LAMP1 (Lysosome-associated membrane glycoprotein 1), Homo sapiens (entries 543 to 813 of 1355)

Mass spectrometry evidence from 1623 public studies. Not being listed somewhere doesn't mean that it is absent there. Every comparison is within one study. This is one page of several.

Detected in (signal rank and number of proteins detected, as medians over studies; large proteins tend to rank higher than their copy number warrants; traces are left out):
• HFFF-TERT fibroblasts (Homo sapiens with Vaccinia virus)  no. 1400 of 6900 (2 studies, 660 to 2000)
• AMO-1 cells  no. 1000 of 3900 (2 studies, 760 to 1300)
• femoral artery  no. 990 of 3600 (1 study)
• skeletal muscle fibers  no. 670 of 1700 (4 studies, 500 to 1700)
• colon submucosa/wall  no. 900 of 3000 (1 study)
• H9 embryonic stem cells  no. 1100 of 4600 (1 study)
• COR-L24 cells  no. 1500 of 8500 (1 study)
• umbilical cord blood  no. 770 of 2200 (1 study)
• Caki-2 cells  no. 750 of 2100 (2 studies, 540 to 970)
• A375R cells  no. 1200 of 5600 (1 study)
• SiHa cells (Homo sapiens with Human papillomavirus type 16)  no. 1000 of 3900 (1 study)
• RS4;11 cells  no. 1300 of 5800 (1 study)
• fibroblasts (Homo sapiens with human cytomegalovirus)  no. 1300 of 6600 (1 study)
• wound fluid  no. 460 of 750 (1 study)
• K562 cells  no. 1300 of 6100 (21 studies, middle half 910 to 2000)
• saliva  no. 530 of 1000 (2 studies, 500 to 560)
• esophagus  no. 980 of 3400 (5 studies, 43 to 2300)
• skin tumor  no. 1400 of 6500 (1 study)
• appendix  no. 760 of 2000 (1 study)
• lung airway cells  no. 650 of 1500 (1 study)
• HMEC-1 cells  no. 980 of 3300 (1 study)
• Hs 578T cells  no. 1300 of 5800 (1 study)
• soleus muscle  no. 1000 of 3600 (1 study)
• bronchial epithelial cells  no. 1000 of 3700 (3 studies, 610 to 1100)
• HepAD38 cells  no. 1100 of 4400 (1 study)
• SK-N-SH cells (Homo sapiens with West Nile virus)  no. 970 of 3200 (1 study)
• heart  no. 900 of 2800 (5 studies, 730 to 1600)
• RKO cells  no. 1200 of 5200 (9 studies, middle half 1000 to 2000)
• pancreatic β-like cell spheroids  no. 840 of 2400 (1 study)
• RT-112 cells  no. 870 of 2600 (2 studies, 63 to 1700)
• Kasumi-1 cells  no. 1200 of 4500 (3 studies, 790 to 2000)
• substantia nigra  no. 1200 of 5000 (2 studies, 730 to 1700)
• seminal plasma  no. 480 of 780 (1 study)
• WaGa cells (Homo sapiens with Merkel cell polyomavirus)  no. 1100 of 4200 (1 study)
• MCF7 cells  no. 1100 of 4100 (34 studies, middle half 750 to 1500)
• epithelial cells  no. 930 of 2900 (1 study)
• nucleus pulposus  no. 500 of 830 (1 study)
• Jurkat cells  no. 1400 of 6200 (15 studies, middle half 910 to 1800)
• epidermis of skin equivalent  no. 1100 of 3700 (1 study)
• neural stem cell spheroids  no. 900 of 2600 (1 study)
• CD8+ T cells  no. 900 of 2600 (3 studies, 290 to 990)
• SUM159PT cells  no. 1300 of 5600 (6 studies, 520 to 2600)
• oocytes  no. 770 of 1900 (1 study)
• Calu-3 cells (Homo sapiens with Severe acute respiratory syndrome coronavirus 2)  no. 1500 of 7400 (4 studies, 1100 to 3600)
• HMC3 cells  no. 1600 of 8100 (2 studies, 790 to 2400)
• OKF6/TERT1 cells  no. 1100 of 4100 (1 study)
• BeWo b30 cells  no. 1100 of 4000 (1 study)
• SK-N-SH cells (Homo sapiens with Japanese encephalitis virus)  no. 1000 of 3200 (1 study)
• iPSC-derived cardiomyocytes  no. 1200 of 4600 (8 studies, middle half 520 to 1300)
• placental villi  no. 1000 of 3200 (1 study)
• retinal pigment epithelium  no. 1500 of 7100 (1 study)
• NCI-H2030 cells  no. 1300 of 5600 (2 studies, 770 to 1900)
• HBEC3-KT cells  no. 1200 of 4600 (1 study)
• Huh7 xenograft tumor (Homo sapiens with Mus musculus)  no. 1200 of 4400 (1 study)
• olfactory bulb  no. 990 of 3000 (2 studies, 640 to 1300)
• triple-negative breast cancer cells  no. 860 of 2300 (1 study)
• A-498 cells  no. 1300 of 5300 (2 studies, 870 to 1800)
• perirhinal cortex  no. 1300 of 4900 (1 study)
• ChiPS4 cells  no. 1100 of 3900 (1 study)
• ovarian carcinoma  no. 1200 of 4400 (1 study)
• WPMY-1 cells  no. 1000 of 3100 (1 study)
• HK-2 cells  no. 1200 of 4600 (2 studies, 320 to 2100)
• right ventricle myocardium  no. 930 of 2600 (1 study)
• cultured cancer cells  no. 1700 of 8300 (1 study)
• OE33 cells  no. 1300 of 5500 (1 study)
• testis  no. 1100 of 3900 (2 studies, 690 to 1600)
• peripheral blood leukocytes  no. 1200 of 4100 (1 study)
• VCaP cells  no. 1400 of 6300 (2 studies, 800 to 2100)
• SU.86.86 cells  no. 1600 of 7900 (1 study)
• BT-474 cells  no. 1400 of 5800 (4 studies, 420 to 2400)
• NUGC cells  no. 870 of 2200 (1 study)
• jejunal mucosa  no. 1500 of 6400 (1 study)
• liver microtissues  no. 660 of 1300 (1 study)
• HUVEC-CS cells  no. 1400 of 5900 (1 study)
• SUP-T1 cells  no. 1000 of 3100 (1 study)
• 143B cells  no. 1200 of 4500 (1 study)
• prostate  no. 930 of 2500 (3 studies, 460 to 1200)
• Huh7 cells (Homo sapiens with Poliovirus)  no. 780 of 1800 (1 study)
• iPSC-derived dopaminergic neurons  no. 1700 of 8800 (1 study)
• LUHMES cells  no. 1300 of 4700 (2 studies, 920 to 1600)
• medulloblastoma  no. 1600 of 7700 (2 studies, 1100 to 2200)
• acute myeloid leukemia cells  no. 1200 of 4300 (1 study)
• metastatic tumor  no. 850 of 2100 (1 study)
• meibomian gland carcinoma cells  no. 1100 of 3800 (1 study)
• OCI-AML3 cells  no. 1200 of 4300 (3 studies, 850 to 1800)
• paraganglioma  no. 1100 of 3500 (1 study)
• HFFF2 cells  no. 1500 of 6700 (1 study)
• outer annulus fibrosus  no. 740 of 1500 (1 study)
• Panc 10.05 cells  no. 1400 of 5500 (1 study)
• CD4+ T cells  no. 1400 of 5200 (4 studies, 700 to 1500)
• iPSC-derived cortical neurons  no. 1400 of 5500 (2 studies, 840 to 2000)
• tear fluid  no. 950 of 2400 (4 studies, 730 to 1500)
• A549-ACE2 cells (Homo sapiens with Severe acute respiratory syndrome-related coronavirus)  no. 1500 of 5700 (1 study)
• PL45 cells  no. 970 of 2500 (1 study)
• Caco-2 cells  no. 1400 of 4900 (6 studies, 420 to 1900)
• T-ALL cells  no. 1700 of 7500 (1 study)
• MD55A3 cells  no. 1700 of 7700 (1 study)
• iPS cells  no. 1200 of 3800 (4 studies, 380 to 1400)
• HBLAK cells  no. 960 of 2400 (1 study)
• CA1 region of hippocampus  no. 1400 of 5300 (1 study)
• terminal ileum  no. 760 of 1500 (1 study)
• LS180 cells  no. 2000 of 11000 (1 study)
• drain fluid  no. 750 of 1500 (1 study)
• Huh7 cells (Homo sapiens with Dengue virus)  no. 840 of 1800 (1 study)
• jejunal enterocytes  no. 1600 of 6200 (1 study)
• H1299 cells  no. 1700 of 7300 (3 studies, 1700 to 3300)
• nasal secretions  no. 740 of 1400 (1 study)
• tonsil  no. 1200 of 3600 (2 studies, 950 to 1400)
• entorhinal cortex  no. 1400 of 4800 (1 study)
• THP-1 cells (Homo sapiens with Mycobacterium marinum)  no. 1100 of 3100 (1 study)
• Caco-2 cells (Homo sapiens with Severe acute respiratory syndrome coronavirus 2)  no. 1400 of 5100 (4 studies, 1100 to 2000)
• SKOV3-IP1 cells  no. 1600 of 6300 (1 study)
• HFFF-TERT fibroblasts (Homo sapiens with human cytomegalovirus)  no. 1500 of 5800 (1 study)
• NP/inner annulus fibrosus  no. 640 of 990 (1 study)
• peripheral blood mononuclear cells  no. 1600 of 5900 (5 studies, 200 to 3400)
• SW480 and SW620 cells  no. 1200 of 3700 (1 study)
• amnion  no. 930 of 2100 (1 study)
• Huh7 cells (Homo sapiens with SARS coronavirus)  no. 1600 of 6500 (1 study)
• Ramos cells  no. 1600 of 6600 (3 studies, 690 to 2000)
• Ishikawa cells  no. 1500 of 5400 (2 studies, 670 to 2300)
• gastric tumor tissue immune cells  no. 820 of 1600 (1 study)
• MDA-MB-468 cells  no. 1500 of 5600 (5 studies, 1100 to 1700)
• RERF-LC-KJ cells  no. 1200 of 3300 (1 study)
• SK-N-BE(2) cells  no. 1700 of 6600 (2 studies, 1200 to 2100)
• cerebral cortex  no. 1500 of 5500 (5 studies, 830 to 1900)
• A1847 cells  no. 1400 of 4400 (1 study)
• DKFZ-BT66 cells  no. 1600 of 5700 (1 study)
• LN-229 cells  no. 920 of 2000 (2 studies, 690 to 1100)
• gingival crevicular fluid  no. 620 of 880 (1 study)
• surgical drain fluid  no. 860 of 1700 (1 study)
• stem cell-derived cardiomyocyte aggregates  no. 1300 of 4000 (1 study)
• HMy2.C1R cells  no. 1800 of 7700 (1 study)
• HFF cells infected with parasites (Toxoplasma gondii with Homo sapiens)  no. 1300 of 4000 (1 study)
• inner annulus fibrosus  no. 660 of 970 (1 study)
• 3D intestinal model  no. 700 of 1100 (1 study)
• PEER cells  no. 1200 of 3400 (1 study)
• frontal cortex  no. 1600 of 5500 (2 studies, 1300 to 1800)
• HSB-2 cells  no. 1200 of 3300 (1 study)
• iPSC-derived retinal pigment epithelium  no. 1900 of 7600 (1 study)
• LN-18 cells  no. 1000 of 2300 (1 study)
• Huh7 cells (Homo sapiens with Zika virus)  no. 930 of 1800 (1 study)
• JSQ-3 cells  no. 1200 of 3300 (1 study)
• glioblastoma stem cells  no. 1200 of 2900 (2 studies, 580 to 1800)
• UM-UC-3 cells  no. 1400 of 4100 (2 studies, 1300 to 1500)
• Burkitt lymphoma tumor  no. 1500 of 4900 (1 study)
• left ventricle  no. 1600 of 5000 (5 studies, 1400 to 3500)
• MOLT-16 cells  no. 1300 of 3400 (1 study)
• telencephalic organoids  no. 1700 of 5900 (1 study)
• diffuse intrinsic pontine glioma cells  no. 1100 of 2600 (1 study)
• SNU-423 cells  no. 1800 of 6600 (1 study)
• SK-N-SH cells (Homo sapiens with Severe acute respiratory syndrome coronavirus 2)  no. 1500 of 4600 (1 study)
• left atrium  no. 1700 of 5300 (1 study)
• OCI-Ly1 cells  no. 2000 of 7900 (1 study)
• CD3+ T cells  no. 1300 of 3100 (1 study)
• GP2d cells  no. 1800 of 6200 (1 study)
• double-positive cells  no. 1800 of 5800 (1 study)
• ovarian clear cell carcinoma cells  no. 1800 of 6100 (1 study)
• duodenum  no. 900 of 1500 (1 study)
• A549-ACE2 cells (Homo sapiens with Severe acute respiratory syndrome coronavirus 2)  no. 1800 of 5700 (3 studies, 1500 to 2500)
• Expi293F cells  no. 1400 of 3400 (1 study)
• AsPC-1 cells  no. 1500 of 4000 (3 studies, 560 to 1700)
• air-liquid interface bronchial epithelial cultures (Homo sapiens with Rhinovirus C)  no. 1000 of 1900 (1 study)
• trigeminal ganglion  no. 1100 of 2300 (1 study)
• PANC-1 and stellate cell co-culture  no. 1100 of 2000 (1 study)
• lymph node perfusate  no. 910 of 1500 (1 study)
• CHME3 cells  no. 1500 of 3800 (1 study)
• myocardium  no. 1300 of 2800 (1 study)
• IMR-32 cells  no. 1300 of 3200 (1 study)
• HEK293T cells  no. 1800 of 5700 (37 studies, middle half 1000 to 2400)
• A549 cells (Homo sapiens with Human adenovirus C serotype 5)  no. 1800 of 5600 (1 study)
• medulla oblongata  no. 1300 of 2900 (1 study)
• left atrial appendage  no. 1100 of 2200 (1 study)
• NCI-H838 cells  no. 1400 of 3100 (1 study)
• MO3.13 cells  no. 1100 of 2000 (3 studies, 74 to 1900)
• DLD-1 cells  no. 1700 of 4600 (7 studies, 590 to 2200)
• heart left ventricle  no. 1800 of 5500 (3 studies, 1400 to 2000)
• A431/CCKBR cells  no. 1400 of 3500 (1 study)
• HFFF-TERT fibroblasts (Homo sapiens with Human betaherpesvirus 5)  no. 2000 of 7000 (2 studies, 1300 to 2800)
• HPB-ALL cells  no. 1400 of 3200 (1 study)
• naive T cells  no. 1800 of 5400 (1 study)
• HK-2 cells (Homo sapiens with Severe acute respiratory syndrome coronavirus 2)  no. 1600 of 4300 (1 study)
• neurons  no. 1900 of 5800 (1 study)
• pancreatic cancer cell lines  no. 1500 of 3500 (1 study)
• thymus  no. 1400 of 3100 (1 study)
• SF188 cells  no. 1300 of 2800 (1 study)
• pluripotent stem cell-derived neurons  no. 1600 of 4100 (1 study)
• A549-ACE2 cells  no. 1900 of 5700 (3 studies, 1200 to 2300)
• cortical organoids  no. 1600 of 4100 (4 studies, 460 to 1900)
• MDA-MB-231-LM2 cells  no. 1900 of 5600 (1 study)
• nasal mucosa  no. 1200 of 2400 (2 studies, 490 to 2000)
• H1688 cells  no. 1200 of 2200 (1 study)
• H460 cells  no. 1700 of 4800 (2 studies, 1100 to 2400)
• 293T cells  no. 1900 of 5400 (2 studies, 1300 to 2500)
• HFE cells  no. 1100 of 1700 (1 study)
• bile  no. 1200 of 2000 (2 studies, 1000 to 1300)
• MUTZ-3 cells  no. 1700 of 4200 (1 study)
• A673 cells  no. 2000 of 5900 (2 studies, 1400 to 2600)
• renal proximal tubular epithelial cells  no. 2300 of 7500 (1 study)
• BPH1 cells  no. 1000 of 1600 (1 study)
• MCF7 and T47D cells  no. 2300 of 7400 (1 study)
• mammary epithelial and breast cancer cell lines  no. 1700 of 4300 (1 study)
• anterior lens capsule  no. 1900 of 5500 (1 study)
• luminal progenitor cells  no. 2000 of 5800 (1 study)
• A549 cells (Homo sapiens with Influenza B virus)  no. 1900 of 5300 (1 study)
• iPSC-derived neural cells  no. 2400 of 8300 (1 study)
• SeAx cells  no. 1600 of 3500 (1 study)
• colon mucosa  no. 1600 of 3700 (4 studies, 770 to 2000)
• DKFZ-BT40 cells  no. 2000 of 5600 (1 study)
• NCI-H1650 cells  no. 1600 of 3300 (1 study)
• cerebellum  no. 1600 of 3700 (4 studies, 1100 to 2300)
• small airway  no. 1400 of 2600 (1 study)
• MEL202 R625G-DEG cells  no. 2400 of 7900 (1 study)
• Huh7 cells (Homo sapiens with Severe acute respiratory syndrome coronavirus 2)  no. 2100 of 5900 (2 studies, 2000 to 2100)
• CD4+CCR6+ T cells  no. 1900 of 5000 (1 study)
• P12-ICHIKAWA cells  no. 1600 of 3300 (1 study)
• B-ALL cells  no. 1200 of 1800 (1 study)
• SCC61 cells  no. 1600 of 3300 (1 study)
• ALL-SIL cells  no. 1600 of 3300 (1 study)
• KARPAS-45 cells  no. 1600 of 3400 (1 study)
• K029A cells  no. 2200 of 6600 (1 study)
• renal proximal tubular epithelial cells (Homo sapiens with BK polyomavirus)  no. 2400 of 7500 (1 study)
• SK-N-BE(2)-C cells  no. 1900 of 4700 (1 study)
• SQ20B cells  no. 1600 of 3200 (1 study)
• CFPAC-1 cells  no. 1300 of 2100 (1 study)
• white matter  no. 1500 of 3100 (4 studies, 930 to 3000)
• bone marrow plasma cells  no. 2000 of 4900 (2 studies, 1800 to 2100)
• Huh1 cells  no. 2100 of 5900 (2 studies, 1800 to 2500)
• A549-hACE2 cells  no. 2300 of 6700 (1 study)
• SK-N-BE(2) cells (Homo sapiens with Human alphaherpesvirus 3)  no. 2100 of 5600 (1 study)
• CCRF-CEM cells  no. 1700 of 3600 (1 study)
• tumor  no. 2300 of 6200 (1 study)
• pancreatic ductal adenocarcinoma xenograft (Homo sapiens with Mus musculus)  no. 1500 of 2800 (1 study)
• A549-hACE2 cells (Homo sapiens with Severe acute respiratory syndrome coronavirus 2)  no. 2400 of 6700 (1 study)
• skeletal muscle  no. 1700 of 3600 (6 studies, 1100 to 2800)
• 2-cell embryo  no. 2300 of 6100 (1 study)
• urothelial cells  no. 2500 of 7500 (1 study)
• pancreatic tumor stroma  no. 1300 of 1900 (1 study)
• 293T cells (Homo sapiens with Severe acute respiratory syndrome coronavirus 2)  no. 2500 of 7600 (1 study)
• KM12 cells  no. 2200 of 5500 (2 studies, 790 to 3600)
• memory T cells  no. 2200 of 5500 (1 study)
• A549 cells (Homo sapiens with Severe acute respiratory syndrome coronavirus 2)  no. 1800 of 3600 (3 studies, 1300 to 1900)
• naive pluripotent stem cells  no. 1900 of 4300 (1 study)
• right atrial appendage  no. 1900 of 3900 (1 study)
• SNU-C5 cells (Homo sapiens with Escherichia coli)  no. 2800 of 9100 (1 study)
• Patu-T cells  no. 1600 of 2800 (1 study)
• neuroblastoma cells  no. 1800 of 3800 (1 study)
• temporal lobe  no. 1800 of 3800 (1 study)
• hippocampal graft (Homo sapiens with Mus musculus)  no. 2600 of 7600 (1 study)
• SNU-C5 cells  no. 2700 of 8000 (1 study)
• prefrontal cortex  no. 2200 of 5000 (2 studies, 960 to 3400)
• urothelial cells (Homo sapiens with BK polyomavirus)  no. 2700 of 7500 (1 study)
• LNCaP AI cells  no. 2500 of 6700 (1 study)
• osteosarcoma cells  no. 2600 of 7100 (1 study)
• ileum  no. 1900 of 3500 (1 study)
• occipital cortex  no. 1900 of 3800 (1 study)
• cancer cell lines  no. 2600 of 6900 (2 studies, 2300 to 3000)
• OV81.2 cells  no. 2700 of 7200 (1 study)
• MRC-5 cells (Homo sapiens with Simian adenovirus Y25 with Severe acute respiratory syndrome coronavirus 2)  no. 2400 of 5900 (1 study)
• conventional CD4+ T cells  no. 1700 of 3000 (1 study)
• Ewing sarcoma xenograft tumors (Homo sapiens with Mus musculus)  no. 2400 of 5600 (1 study)
• H1792 cells  no. 1700 of 2900 (1 study)
• BT40 cells  no. 2200 of 4600 (1 study)
• AC16 cells (Homo sapiens with Severe acute respiratory syndrome coronavirus 2)  no. 2100 of 4400 (1 study)
• TEX cells  no. 2700 of 6800 (1 study)
• sensorimotor cortex  no. 1900 of 3200 (1 study)
• pleura  no. 2400 of 5500 (1 study)
• teratoma  no. 1900 of 3400 (1 study)
• LM2 cells  no. 2800 of 7400 (1 study)
• HFFF2 cells (Homo sapiens with Human betaherpesvirus 5)  no. 2700 of 6800 (1 study)
• B cells  no. 2200 of 4400 (2 studies, 270 to 4200)
• middle temporal gyrus  no. 1900 of 3200 (1 study)